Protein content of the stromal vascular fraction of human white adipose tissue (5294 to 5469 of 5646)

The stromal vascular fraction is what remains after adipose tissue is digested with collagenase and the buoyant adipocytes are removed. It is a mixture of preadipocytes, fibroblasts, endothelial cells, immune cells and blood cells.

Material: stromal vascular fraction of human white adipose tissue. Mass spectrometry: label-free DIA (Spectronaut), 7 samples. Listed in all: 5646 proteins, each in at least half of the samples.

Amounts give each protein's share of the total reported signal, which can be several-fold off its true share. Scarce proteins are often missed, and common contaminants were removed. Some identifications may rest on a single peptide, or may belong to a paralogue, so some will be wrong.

WDR74 (WD repeat-containing protein 74): 6 ppm, seen in 4 of 7; CYLD (Ubiquitin carboxyl-terminal hydrolase CYLD): 6 ppm, seen in 4 of 7; PUM2 (Pumilio homolog 2): 6 ppm, seen in 5 of 7; TBC1D10C (Carabin): 6 ppm, seen in 6 of 7; CHUK (Inhibitor of nuclear factor kappa-B kinase subunit alpha): 6 ppm, seen in 5 of 7; P3H4 (Endoplasmic reticulum protein SC65): 6 ppm, seen in 4 of 7; IFRD2 (Interferon-related developmental regulator 2): 6 ppm, seen in 4 of 7; NELFE (Negative elongation factor E): 6 ppm, seen in 5 of 7; GTF3C4 (General transcription factor 3C polypeptide 4): 6 ppm, seen in 4 of 7; TARBP1 (tRNA (guanosine(18)-2'-O)-methyltransferase TARBP1): 6 ppm, seen in 5 of 7; SCARF1 (Scavenger receptor class F member 1): 6 ppm, seen in 5 of 7; SLIT3 (Slit homolog 3 protein): 6 ppm, seen in 6 of 7; TLE5 (TLE family member 5): 6 ppm, seen in 5 of 7; EEF2K (Eukaryotic elongation factor 2 kinase): 6 ppm, seen in 5 of 7; SLC4A2 (Anion exchange protein 2): 6 ppm, seen in 5 of 7; IFT27 (Intraflagellar transport protein 27 homolog): 6 ppm, seen in 4 of 7; HLCS (Biotin--protein ligase): 5.9 ppm, seen in 5 of 7; UTP4 (U3 small nucleolar RNA-associated protein 4 homolog): 5.9 ppm, seen in 4 of 7; C1QTNF3 (Complement C1q tumor necrosis factor-related protein 3): 5.9 ppm; UBTD2 (Ubiquitin domain-containing protein 2): 5.9 ppm, seen in 4 of 7.
TMEM160 (Transmembrane protein 160): 5.9 ppm, seen in 4 of 7; PENK (Proenkephalin-A): 5.9 ppm, seen in 4 of 7; CDK17 (Cyclin-dependent kinase 17): 5.9 ppm, seen in 6 of 7; SLC12A7 (Solute carrier family 12 member 7): 5.9 ppm, seen in 6 of 7; ABCA1 (Phospholipid-transporting ATPase ABCA1): 5.9 ppm, seen in 5 of 7; PNPLA4 (Patatin-like phospholipase domain-containing protein 4): 5.9 ppm, seen in 4 of 7; DEPTOR (DEP domain-containing mTOR-interacting protein): 5.9 ppm, seen in 5 of 7; MLF2 (Myeloid leukemia factor 2): 5.9 ppm, seen in 6 of 7; LEPROT (Leptin receptor gene-related protein): 5.9 ppm, seen in 6 of 7; LENG8 (Leukocyte receptor cluster member 8): 5.9 ppm, seen in 4 of 7; ZNF787 (Zinc finger protein 787): 5.9 ppm, seen in 5 of 7; FARS2 (Phenylalanine--tRNA ligase, mitochondrial): 5.9 ppm, seen in 5 of 7; ZFAND1 (AN1-type zinc finger protein 1): 5.9 ppm, seen in 6 of 7; IGFBP7 (Insulin-like growth factor-binding protein 7): 5.9 ppm, seen in 5 of 7; CRACR2A (EF-hand calcium-binding domain-containing protein 4B): 5.8 ppm, seen in 6 of 7; CHD1L (Chromodomain-helicase-DNA-binding protein 1-like): 5.8 ppm, seen in 6 of 7; CEBPB (CCAAT/enhancer-binding protein beta): 5.8 ppm, seen in 4 of 7; PXK (PX domain-containing protein kinase-like protein): 5.8 ppm, seen in 4 of 7; LSM7 (U6 snRNA-associated Sm-like protein LSm7): 5.8 ppm, seen in 6 of 7; UBR2 (E3 ubiquitin-protein ligase UBR2): 5.8 ppm, seen in 5 of 7.
IGFBP4 (Insulin-like growth factor-binding protein 4): 5.8 ppm, seen in 5 of 7; SMG5 (Nonsense-mediated mRNA decay factor SMG5): 5.8 ppm, seen in 5 of 7; RTL8C (Retrotransposon Gag-like protein 8C): 5.8 ppm, seen in 4 of 7; ACAP1 (Arf-GAP with coiled-coil, ANK repeat and PH domain-containing protein 1): 5.8 ppm, seen in 6 of 7; POLR1G (DNA-directed RNA polymerase I subunit RPA34): 5.8 ppm, seen in 4 of 7; RHCE (Blood group Rh(CE) polypeptide): 5.8 ppm, seen in 4 of 7; TPBG (Trophoblast glycoprotein): 5.8 ppm, seen in 4 of 7; INIP (SOSS complex subunit C): 5.8 ppm, seen in 4 of 7; IRAK3 (Interleukin-1 receptor-associated kinase 3): 5.8 ppm, seen in 6 of 7; DECR2 (Peroxisomal 2,4-dienoyl-CoA reductase [(3E)-enoyl-CoA-producing]): 5.7 ppm, seen in 6 of 7; TBC1D10A (TBC1 domain family member 10A): 5.7 ppm, seen in 5 of 7; SGTB (Small glutamine-rich tetratricopeptide repeat-containing protein beta): 5.7 ppm, seen in 4 of 7; ATP2C1 (Calcium-transporting ATPase type 2C member 1): 5.7 ppm, seen in 5 of 7; SETDB1 (Histone-lysine N-methyltransferase SETDB1): 5.7 ppm, seen in 5 of 7; CD38 (ADP-ribosyl cyclase/cyclic ADP-ribose hydrolase 1): 5.7 ppm, seen in 4 of 7; PUM1 (Pumilio homolog 1): 5.7 ppm, seen in 4 of 7; CHRDL1 (Chordin-like protein 1): 5.7 ppm, seen in 6 of 7; BTN2A1 (Butyrophilin subfamily 2 member A1): 5.7 ppm, seen in 5 of 7; RRP8 (Ribosomal RNA-processing protein 8): 5.7 ppm, seen in 5 of 7; GPC1 (Glypican-1): 5.7 ppm, seen in 5 of 7.
LGALS12 (Galectin-12): 5.7 ppm, seen in 5 of 7; MCM6 (DNA replication licensing factor MCM6): 5.7 ppm, seen in 5 of 7; FNBP1L (Formin-binding protein 1-like): 5.7 ppm, seen in 5 of 7; LSM14B (Protein LSM14 homolog B): 5.6 ppm, seen in 5 of 7; ACVRL1 (Activin receptor type-1-like): 5.6 ppm, seen in 6 of 7; FAM8A1 (Protein FAM8A1): 5.6 ppm, seen in 5 of 7; MRPL33 (Large ribosomal subunit protein bL33m): 5.6 ppm, seen in 6 of 7; NAGPA (N-acetylglucosamine-1-phosphodiester alpha-N-acetylglucosaminidase): 5.6 ppm, seen in 5 of 7; MARCKSL1 (MARCKS-related protein): 5.6 ppm, seen in 6 of 7; ZNFX1 (NFX1-type zinc finger-containing protein 1): 5.6 ppm, seen in 5 of 7; DDX27 (Probable ATP-dependent RNA helicase DDX27): 5.6 ppm, seen in 4 of 7; RASAL2 (Ras GTPase-activating protein nGAP): 5.6 ppm, seen in 5 of 7; SP3 (Transcription factor Sp3): 5.6 ppm, seen in 4 of 7; RASA2 (Ras GTPase-activating protein 2): 5.6 ppm, seen in 4 of 7; APP (Amyloid-beta precursor protein): 5.6 ppm, seen in 5 of 7; SLC35B2 (Adenosine 3'-phospho 5'-phosphosulfate transporter 1): 5.6 ppm, seen in 4 of 7; DMAC2 (Distal membrane-arm assembly complex protein 2): 5.5 ppm, seen in 4 of 7; EGLN1 (Egl nine homolog 1): 5.5 ppm, seen in 6 of 7; FAM136A (Protein FAM136A): 5.5 ppm, seen in 6 of 7; NUDCD3 (NudC domain-containing protein 3): 5.5 ppm, seen in 4 of 7.
RND3 (Rho-related GTP-binding protein RhoE): 5.5 ppm, seen in 4 of 7; NHSL2 (NHS-like protein 2): 5.5 ppm, seen in 6 of 7; MRPL32 (Large ribosomal subunit protein bL32m): 5.5 ppm, seen in 6 of 7; MOCS3 (Adenylyltransferase and sulfurtransferase MOCS3): 5.5 ppm, seen in 5 of 7; KHDRBS3 (KH domain-containing, RNA-binding, signal transduction-associated protein 3): 5.5 ppm, seen in 4 of 7; KANK4 (KN motif and ankyrin repeat domain-containing protein 4): 5.5 ppm, seen in 4 of 7; PTPN2 (Tyrosine-protein phosphatase non-receptor type 2): 5.5 ppm, seen in 4 of 7; CDKN2AIP (CDKN2A-interacting protein): 5.5 ppm, seen in 5 of 7; SMC6 (Structural maintenance of chromosomes protein 6): 5.4 ppm, seen in 6 of 7; ZC2HC1A (Zinc finger C2HC domain-containing protein 1A): 5.4 ppm, seen in 6 of 7; BRD1 (Bromodomain-containing protein 1): 5.4 ppm, seen in 4 of 7; BTAF1 (TATA-binding protein-associated factor 172): 5.4 ppm, seen in 4 of 7; ZFYVE21 (Zinc finger FYVE domain-containing protein 21): 5.4 ppm, seen in 5 of 7; SCLY (Selenocysteine lyase): 5.4 ppm, seen in 5 of 7; MTMR1 (Phosphatidylinositol-3-phosphate phosphatase MTMR1): 5.4 ppm, seen in 4 of 7; UBQLN4 (Ubiquilin-4): 5.4 ppm, seen in 5 of 7; KIF1C (Kinesin-like protein KIF1C): 5.4 ppm, seen in 4 of 7; FIG4 (Isoform of Q92562, Polyphosphoinositide phosphatase): 5.4 ppm, seen in 6 of 7; PIK3CA (Phosphatidylinositol 4,5-bisphosphate 3-kinase catalytic subunit alpha isoform): 5.4 ppm, seen in 4 of 7; PTGER3 (Prostaglandin E2 receptor EP3 subtype): 5.3 ppm, seen in 5 of 7.
EHMT2 (Histone-lysine N-methyltransferase EHMT2): 5.3 ppm, seen in 5 of 7; GDPGP1 (GDP-D-glucose phosphorylase 1): 5.3 ppm, seen in 4 of 7; TIA1 (Cytotoxic granule associated RNA binding protein TIA1): 5.3 ppm, seen in 4 of 7; GGA3 (ADP-ribosylation factor-binding protein GGA3): 5.3 ppm, seen in 6 of 7; MAGI1 (Membrane-associated guanylate kinase, WW and PDZ domain-containing protein 1): 5.3 ppm, seen in 5 of 7; DNAAF5 (Dynein axonemal assembly factor 5): 5.3 ppm, seen in 6 of 7; RABL2A/RABL2B (Rab-like protein 2A): 5.3 ppm, seen in 5 of 7; DEFA1 (Neutrophil defensin 1): 5.3 ppm, seen in 6 of 7; POLDIP3 (Polymerase delta-interacting protein 3): 5.3 ppm, seen in 4 of 7; GJA1 (Gap junction alpha-1 protein): 5.3 ppm, seen in 5 of 7; TBL3 (Transducin beta-like protein 3): 5.3 ppm, seen in 4 of 7; GNPNAT1 (Glucosamine 6-phosphate N-acetyltransferase): 5.3 ppm, seen in 4 of 7; ADNP (Activity-dependent neuroprotector homeobox protein): 5.2 ppm, seen in 5 of 7; RRM1 (Ribonucleoside-diphosphate reductase large subunit): 5.2 ppm, seen in 5 of 7; ARIH2 (E3 ubiquitin-protein ligase ARIH2): 5.2 ppm, seen in 4 of 7; USP8 (Ubiquitin carboxyl-terminal hydrolase 8): 5.2 ppm, seen in 6 of 7; GNPAT (Dihydroxyacetone phosphate acyltransferase): 5.1 ppm, seen in 5 of 7; ZPR1 (Zinc finger protein ZPR1): 5.1 ppm, seen in 5 of 7; URB1 (Nucleolar pre-ribosomal-associated protein 1): 5.1 ppm, seen in 4 of 7; VPS50 (Syndetin): 5.1 ppm, seen in 6 of 7.
NIFK (MKI67 FHA domain-interacting nucleolar phosphoprotein): 5.1 ppm, seen in 4 of 7; SCRN3 (Secernin-3): 5.1 ppm, seen in 6 of 7; RASGRP4 (RAS guanyl-releasing protein 4): 5.1 ppm, seen in 4 of 7; MED1 (Mediator of RNA polymerase II transcription subunit 1): 5.1 ppm, seen in 6 of 7; WDFY3 (WD repeat and FYVE domain-containing protein 3): 5.1 ppm, seen in 4 of 7; VIPAS39 (Spermatogenesis-defective protein 39 homolog): 5.1 ppm, seen in 5 of 7; NOP14 (Nucleolar protein 14): 5 ppm, seen in 6 of 7; APOBEC3G (DNA dC->dU-editing enzyme APOBEC-3G): 5 ppm, seen in 5 of 7; BIRC6 (Dual E2 ubiquitin-conjugating enzyme/E3 ubiquitin-protein ligase BIRC6): 5 ppm, seen in 4 of 7; OXLD1 (Oxidoreductase-like domain-containing protein 1): 5 ppm, seen in 6 of 7; ZBTB16 (Zinc finger and BTB domain-containing protein 16): 5 ppm, seen in 4 of 7; PDE1B (Dual specificity calcium/calmodulin-dependent 3',5'-cyclic nucleotide phosphodiesterase 1B): 5 ppm, seen in 4 of 7; SMC2 (Structural maintenance of chromosomes protein 2): 5 ppm, seen in 4 of 7; FNDC3B (Fibronectin type III domain-containing protein 3B): 5 ppm, seen in 4 of 7; PLXNB1 (Plexin-B1): 5 ppm, seen in 6 of 7; CARD16 (Caspase recruitment domain-containing protein 16): 5 ppm, seen in 4 of 7; FGL2 (Fibroleukin): 5 ppm, seen in 5 of 7; EXOG (Nuclease EXOG, mitochondrial): 4.9 ppm, seen in 6 of 7; SYDE1 (Rho GTPase-activating protein SYDE1): 4.9 ppm, seen in 5 of 7; STAU2 (Double-stranded RNA-binding protein Staufen homolog 2): 4.9 ppm, seen in 5 of 7.
ZNF24 (Zinc finger protein 24): 4.9 ppm, seen in 5 of 7; ASCC2 (Activating signal cointegrator 1 complex subunit 2): 4.9 ppm, seen in 4 of 7; MFSD6 (Major facilitator superfamily domain-containing protein 6): 4.9 ppm, seen in 4 of 7; VARS2 (Isoform of Q5ST30, Valyl-tRNA synthetase): 4.9 ppm, seen in 5 of 7; GRK6 (G protein-coupled receptor kinase 6): 4.9 ppm, seen in 6 of 7; NUDT14 (Uridine diphosphate glucose pyrophosphatase NUDT14): 4.9 ppm, seen in 4 of 7; ITGB4 (Integrin beta-4): 4.9 ppm, seen in 6 of 7; ZC3H11A (Zinc finger CCCH domain-containing protein 11A): 4.9 ppm, seen in 5 of 7; SCAI (Protein SCAI): 4.8 ppm, seen in 6 of 7; IGHV1-18/IGHV1-2 (Immunoglobulin heavy variable 1-18): 4.8 ppm, seen in 4 of 7; NHEJ1 (Non-homologous end-joining factor 1): 4.8 ppm, seen in 5 of 7; MRPS25 (Small ribosomal subunit protein mS25): 4.8 ppm; CLDND1 (Isoform of Q9NY35, Claudin domain-containing protein 1): 4.8 ppm, seen in 4 of 7; IL33 (Interleukin-33): 4.8 ppm, seen in 4 of 7; CXXC1 (CXXC-type zinc finger protein 1): 4.8 ppm, seen in 4 of 7; TMED8 (Protein TMED8): 4.8 ppm; DGKZ (Diacylglycerol kinase zeta): 4.8 ppm, seen in 5 of 7; TRMT1 (tRNA (guanine(26)-N(2))-dimethyltransferase): 4.8 ppm, seen in 5 of 7; XPNPEP3 (Xaa-Pro aminopeptidase 3): 4.8 ppm, seen in 5 of 7; ZKSCAN1 (Zinc finger protein with KRAB and SCAN domains 1): 4.8 ppm, seen in 4 of 7.
CLIC6 (Chloride intracellular channel protein 6): 4.8 ppm, seen in 4 of 7; SZRD1 (SUZ RNA-binding domain-containing): 4.8 ppm, seen in 5 of 7; FOCAD (Focadhesin): 4.7 ppm, seen in 4 of 7; GCC2 (GRIP and coiled-coil domain-containing protein 2): 4.7 ppm, seen in 4 of 7; SNTA1 (Alpha-1-syntrophin): 4.7 ppm, seen in 5 of 7; RPAP3 (RNA polymerase II-associated protein 3): 4.7 ppm, seen in 5 of 7; MID1 (E3 ubiquitin-protein ligase Midline-1): 4.7 ppm, seen in 5 of 7; DNAJC2 (DnaJ homolog subfamily C member 2): 4.7 ppm, seen in 5 of 7; CXCR1 (C-X-C chemokine receptor type 1): 4.7 ppm, seen in 4 of 7; NR2F2 (COUP transcription factor 2): 4.7 ppm, seen in 4 of 7; ARL2BP (ADP-ribosylation factor-like protein 2-binding protein): 4.7 ppm, seen in 4 of 7; BOLA1 (BolA-like protein 1): 4.7 ppm, seen in 4 of 7; GNE (Bifunctional UDP-N-acetylglucosamine 2-epimerase/N-acetylmannosamine kinase): 4.6 ppm, seen in 4 of 7; CCDC80 (Coiled-coil domain-containing protein 80): 4.6 ppm, seen in 5 of 7; C12orf57 (Protein C10): 4.6 ppm, seen in 5 of 7; ALKBH5 (RNA demethylase ALKBH5): 4.6 ppm, seen in 5 of 7.